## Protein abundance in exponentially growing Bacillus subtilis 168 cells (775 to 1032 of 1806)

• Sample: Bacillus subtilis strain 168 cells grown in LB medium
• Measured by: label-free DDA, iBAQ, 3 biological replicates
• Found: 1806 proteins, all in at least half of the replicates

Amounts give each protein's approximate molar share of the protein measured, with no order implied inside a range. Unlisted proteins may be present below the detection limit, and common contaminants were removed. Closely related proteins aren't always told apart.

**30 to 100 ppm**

| Gene | Protein name |
| --- | --- |
| acsA | Acetyl-coenzyme A synthetase |
| aimA | Glutamate/serine transporter AimA |
| alsT | Amino-acid carrier protein AlsT |
| ampS | Aminopeptidase AmpS |
| argR | Arginine repressor |
| aroE | Shikimate dehydrogenase (NADP(+)) |
| artP | Arginine-binding extracellular protein ArtP |
| azoR2 | FMN-dependent NADH:quinone oxidoreductase 2 |
| azr | FMN-dependent NADPH-azoreductase |
| bacG | NADPH-dependent reductase BacG |
| bmr3 | Multidrug resistance protein 3 |
| bmrA | Multidrug resistance ABC transporter ATP-binding/permease protein BmrA |
| cgoX | Coproporphyrinogen III oxidase |
| coaD | Phosphopantetheine adenylyltransferase |
| ctpA | Carboxy-terminal processing protease CtpA |
| dagK | Diacylglycerol kinase |
| dapX | Probable N-acetyl-LL-diaminopimelate aminotransferase |
| dbpA | ATP-dependent RNA helicase DbpA |
| dck | Deoxyadenosine/deoxycytidine kinase |
| disA | DNA integrity scanning protein DisA |
| dnaA | Chromosomal replication initiator protein DnaA |
| dus2 | Probable tRNA-dihydrouridine synthase 2 |
| fadB | Probable enoyl-CoA hydratase |
| fliG | Flagellar motor switch protein FliG |
| fliL | Flagellar protein FliL |
| fliM | Flagellar motor switch protein FliM |
| fliS | Flagellar secretion chaperone FliS |
| fliT | Flagellar protein FliT |
| fliW | Flagellar assembly factor FliW |
| fra | Intracellular iron chaperone frataxin |
| gabD | Succinate-semialdehyde dehydrogenase [NADP(+)] |
| galK | Galactokinase |
| gamA | Glucosamine-6-phosphate deaminase 2 |
| gcvT | Aminomethyltransferase |
| glcK | Glucokinase |
| glnR | HTH-type transcriptional regulator GlnR |
| glpT | Glycerol-3-phosphate transporter |
| gltT | Proton/sodium-glutamate symport protein |
| glvA | Maltose-6'-phosphate glucosidase |
| gmuB | PTS system oligo-beta-mannoside-specific EIIB component |
| gspA | General stress protein A |
| hepS | Heptaprenyl diphosphate synthase component 1 |
| hfq | RNA-binding protein Hfq |
| hmoB | Heme-degrading monooxygenase HmoB |
| htpG | Chaperone protein HtpG |
| htrB | Serine protease Do-like HtrB |
| ilvD | Dihydroxy-acid dehydratase |
| immR | HTH-type transcriptional regulator ImmR |
| iolR | HTH-type transcriptional regulator IolR |
| iolU | scyllo-inositol 2-dehydrogenase (NADP(+)) IolU |
| iscS1 | Putative cysteine desulfurase IscS 1 |
| ispE | 4-diphosphocytidyl-2-C-methyl-D-erythritol kinase |
| kapB | Kinase-associated lipoprotein B |
| khpA | RNA-binding protein KhpA |
| lytA | Membrane-bound protein LytA |
| lytB | Amidase enhancer |
| lytE | Probable peptidoglycan endopeptidase LytE |
| lytF | Peptidoglycan endopeptidase LytF |
| malR | Transcriptional regulatory protein MalR |
| mcpC | Methyl-accepting chemotaxis protein McpC |
| mcsB | Protein-arginine kinase |
| mgfK | Gluconeogenesis factor |
| mhqA | Putative ring-cleaving dioxygenase MhqA |
| mltG | Endolytic murein transglycosylase |
| mnmM | tRNA (mnm(5)s(2)U34)-methyltransferase |
| mntR | HTH-type transcriptional regulator MntR |
| moeA | Molybdopterin molybdenumtransferase |
| msmX | Oligosaccharides import ATP-binding protein MsmX |
| mtaB | Threonylcarbamoyladenosine tRNA methylthiotransferase MtaB |
| mtlA | PTS system mannitol-specific EIICB component |
| mtlD | Mannitol-1-phosphate 5-dehydrogenase |
| nadD | Nicotinate-nucleotide adenylyltransferase |
| namA | NADPH dehydrogenase |
| ndoAI | Antitoxin EndoAI |
| nin | DNA-entry nuclease inhibitor |
| nrdR | Transcriptional repressor NrdR |
| oppB | Oligopeptide transport system permease protein OppB |
| opuAB | Glycine betaine transport system permease protein OpuAB |
| parC | DNA topoisomerase 4 subunit A |
| pepA | Probable cytosol aminopeptidase |
| pfyP | Blue-light photoreceptor |
| pheA | Prephenate dehydratase |
| plsY | Glycerol-3-phosphate acyltransferase |
| pncA | Uncharacterized isochorismatase family protein PncA |
| prkC | Serine/threonine-protein kinase PrkC |
| proA | Gamma-glutamyl phosphate reductase |
| pstS | Phosphate-binding protein PstS |
| purR | Purine biosynthesis transcriptional repressor PurR |
| purU | Formyltetrahydrofolate deformylase |
| qcrA | Menaquinol:cytochrome c reductase iron-sulfur subunit |
| qoxC | Quinol oxidase subunit 3 |
| queC | 7-cyano-7-deazaguanine synthase |
| rasP | Regulator of sigma-W protease RasP |
| rbgA | Ribosome biogenesis GTPase A |
| recR | Recombination protein RecR |
| relA | GTP pyrophosphokinase |
| rex | Redox-sensing transcriptional repressor Rex |
| ribC | Bifunctional riboflavin kinase/FMN adenylyltransferase |
| ribE | Riboflavin synthase |
| rimM | Ribosome maturation factor RimM |
| rlmN | Probable dual-specificity RNA methyltransferase RlmN |
| rocD | Ornithine aminotransferase |
| rpe | Ribulose-phosphate 3-epimerase |
| rpmE2 | Large ribosomal subunit protein bL31B |
| rsbRB | RsbT co-antagonist protein RsbRB |
| rsmB | Probable ribosomal RNA small subunit methyltransferase B |
| sdaAB | Probable L-serine dehydratase, beta chain |
| sigB | RNA polymerase sigma-B factor |
| sinR | HTH-type transcriptional regulator SinR |
| sipT | Signal peptidase I T |
| smpB | SsrA-binding protein |
| speA | Arginine decarboxylase |
| srfAC | Surfactin synthase subunit 3 |
| suhB | Inositol-1-monophosphatase |
| tagE | Poly(glycerol-phosphate) alpha-glucosyltransferase |
| tagH | Teichoic acids export ATP-binding protein TagH |
| tcyB | L-cystine transport system permease protein TcyB |
| thrC | Threonine synthase |
| trhP1 | tRNA hydroxylation protein P1 |
| trhP2 | tRNA hydroxylation protein P2 |
| trmD | tRNA (guanine-N(1)-)-methyltransferase |
| veg | Protein Veg |
| yabN | Uncharacterized protein YabN |
| yacD | Putative peptidyl-prolyl cis-trans isomerase YacD |
| yacL | Uncharacterized PIN and TRAM-domain containing protein YacL |
| ybfF | Uncharacterized protein YbfF |
| ybfN | Uncharacterized protein YbfN |
| ycgT | Ferredoxin--NADP reductase 1 |
| ycsA | Probable tartrate dehydrogenase/decarboxylase |
| yczJ | Uncharacterized protein YczJ |
| ydbS | UPF0699 transmembrane protein YdbS |
| ydcI | Uncharacterized protein YdcI |
| ydeO | UPF0750 membrane protein YdeO |
| ydiO | Type II methyltransferase M1.BsuMI |
| ydiR | Type II restriction enzyme BsuMI component YdiR |
| ydiS | Type II restriction enzyme BsuMI component YdiS |
| ydjE | Uncharacterized sugar kinase YdjE |
| yezG | Immunity protein YezG |
| yfjO | Uncharacterized RNA methyltransferase YfjO |
| yfmL | Probable ATP-dependent RNA helicase YfmL |
| yfmM | Uncharacterized ABC transporter ATP-binding protein YfmM |
| yhaP | Uncharacterized protein YhaP |
| yhaQ | Uncharacterized ABC transporter ATP-binding protein YhaQ |
| yhcH | Uncharacterized ABC transporter ATP-binding protein YhcH |
| yhcX | Probable hydrolase YhcX |
| yhdP | UPF0053 protein YhdP |
| yhfO | Uncharacterized N-acetyltransferase YhfO |
| yhfP | Putative quinone oxidoreductase YhfP |
| yhgD | Uncharacterized HTH-type transcriptional regulator YhgD |
| yhxA | Uncharacterized aminotransferase YhxA |
| yitL | Uncharacterized protein YitL |
| yitS | DegV domain-containing protein YitS |
| yjbK | Putative triphosphatase YjbK |
| yjcF | Uncharacterized N-acetyltransferase YjcF |
| yjcH | Uncharacterized protein YjcH |
| yjcQ | Uncharacterized protein YjcQ |
| yjhA | Uncharacterized lipoprotein YjhA |
| yjoB | Uncharacterized ATPase YjoB |
| yknX | Putative efflux system component YknX |
| yknY | Uncharacterized ABC transporter ATP-binding protein YknY |
| ykuR | N-acetyldiaminopimelate deacetylase |
| ylbF | Regulatory protein YlbF |
| ylbH | Putative rRNA methyltransferase YlbH |
| ylbP | Uncharacterized N-acetyltransferase YlbP |
| ylmE | Pyridoxal phosphate homeostasis protein |
| ymaD | Uncharacterized protein YmaD |
| ymfF | Probable inactive metalloprotease YmfF |
| ymxG | Uncharacterized zinc protease YmxG |
| yojN | Uncharacterized protein YojN |
| yokG | SPbeta prophage-derived pesticidal crystal protein-like YokG |
| yonI | SPbeta prophage-derived uncharacterized protein YonI |
| yopS | SPbeta prophage-derived uncharacterized HTH-type transcriptional regulator YopS |
| yoyC | Uncharacterized protein YoyC |
| yqaE | Uncharacterized HTH-type transcriptional regulator YqaE |
| yqkA | UPF0157 protein YqkA |
| yqkF | Uncharacterized oxidoreductase YqkF |
| yrbE | Uncharacterized oxidoreductase YrbE |
| yrdC | Uncharacterized isochorismatase family protein YrdC |
| yrkL | Uncharacterized NAD(P)H oxidoreductase YrkL |
| yrrS | Uncharacterized membrane protein YrrS |
| ytoQ | Uncharacterized protein YtoQ |
| ytpQ | UPF0354 protein YtpQ |
| yueD | Benzil reductase ((S)-benzoin forming) |
| yugE | Uncharacterized protein YugE |
| yukJ | Uncharacterized protein YukJ |
| yusU | Uncharacterized protein YusU |
| yusV | Probable siderophore transport system ATP-binding protein YusV |
| yuxO | Putative esterase ComA2 |
| yvaP | Uncharacterized HTH-type transcriptional regulator YvaP |
| yvbJ | Uncharacterized membrane protein YvbJ |
| yvcJ | Nucleotide-binding protein YvcJ |
| yvrH | Transcriptional regulatory protein YvrH |
| yvyI | Putative mannose-6-phosphate isomerase YvyI |
| ywdF | Uncharacterized glycosyltransferase YwdF |
| ywiB | Uncharacterized beta-barrel protein YwiB |
| ywlE | Protein-arginine-phosphatase |
| ywrO | General stress protein 14 |
| yxiS | Uncharacterized protein YxiS |
| yxxD | Immunity protein YxxD |

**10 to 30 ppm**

| Gene | Description |
| --- | --- |
| alr1 | Alanine racemase 1 |
| ccdB | Protein CcdB |
| coaX | Type III pantothenate kinase |
| comEB | ComE operon protein 2 |
| cwlO | Peptidoglycan DL-endopeptidase CwlO |
| dapF | Diaminopimelate epimerase |
| degV | Protein DegV |
| fliF | Flagellar M-ring protein |
| floT | Flotillin-like protein FloT |
| galT | Galactose-1-phosphate uridylyltransferase |
| hflX | GTPase HflX |
| iolA | Malonate-semialdehyde dehydrogenase |
| iolG | Inositol 2-dehydrogenase/D-chiro-inositol 3-dehydrogenase |
| ispA | Farnesyl diphosphate synthase |
| lgt | Phosphatidylglycerol--prolipoprotein diacylglyceryl transferase |
| ligA | DNA ligase |
| mecB | Adapter protein MecA 2 |
| moaC | Cyclic pyranopterin monophosphate synthase |
| motB | Motility protein B |
| nagA | N-acetylglucosamine-6-phosphate deacetylase |
| nhaX | Stress response protein NhaX |
| noc | Nucleoid occlusion protein |
| pbpD | Penicillin-binding protein 4 |
| ppnKA | NAD kinase 1 |
| prpC | Protein phosphatase PrpC |
| rqcH | Rqc2 homolog RqcH |
| rsbRA | RsbT co-antagonist protein RsbRA |
| sdhC | Succinate dehydrogenase cytochrome b558 subunit |
| sigW | ECF RNA polymerase sigma factor SigW |
| tdk | Thymidine kinase |
| thiI | Probable tRNA sulfurtransferase |
| thiM | Hydroxyethylthiazole kinase |
| trmR | tRNA 5-hydroxyuridine methyltransferase |
| tsaB | tRNA threonylcarbamoyladenosine biosynthesis protein TsaB |
| yaaL | Uncharacterized protein YaaL |
| yabD | Uncharacterized metal-dependent hydrolase YabD |
| yazB | Uncharacterized HTH-type transcriptional regulator YazB |
| ycgE | Uncharacterized HTH-type transcriptional regulator YcgE |
| ycsD | Uncharacterized protein YcsD |
| yddK | Uncharacterized protein YddK |
| ydgG | Uncharacterized HTH-type transcriptional regulator YdgG |
| ydiF | Putative ATP-binding protein YdiF |
| yfmR | Uncharacterized ABC transporter ATP-binding protein YfmR |
| yheB | UPF0754 membrane protein YheB |
| yjbC | Putative acetyltransferase YjbC |
| yjcS | Uncharacterized protein YjcS |
| ykuU | Putative peroxiredoxin YkuU |
| ykzT | Uncharacterized protein YkzT |
| yodB | HTH-type transcriptional regulator YodB |
| ypiA | TPR repeat-containing protein YpiA |
| ypoP | Uncharacterized HTH-type transcriptional regulator YpoP |
| yteJ | Uncharacterized membrane protein YteJ |
| ytzG | Uncharacterized RNA pseudouridine synthase YtzG |
| yvbH | Uncharacterized protein YvbH |
| yvbK | Uncharacterized N-acetyltransferase YvbK |
| ywnB | Uncharacterized protein YwnB |
| yxjH | Uncharacterized protein YxjH |
| yydB | Uncharacterized metallophosphoesterase-like protein YydB |
| yydD | Uncharacterized protein YydD |